== 14-Pentadecenoic acid ==

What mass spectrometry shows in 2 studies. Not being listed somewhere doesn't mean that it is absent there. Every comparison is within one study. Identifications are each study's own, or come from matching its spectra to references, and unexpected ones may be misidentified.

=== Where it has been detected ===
* head (Drosophila melanogaster) | 1 study
* cultured cells (Eggerthella lenta) | 1 study
* cultured cells (Fusobacterium nucleatum) | 1 study

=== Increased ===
* 48 h vs 6 h of growth in Mega medium — anaerobic liquid cultures of Fusobacterium nucleatum (cells and medium) — 1.7-fold (n=3)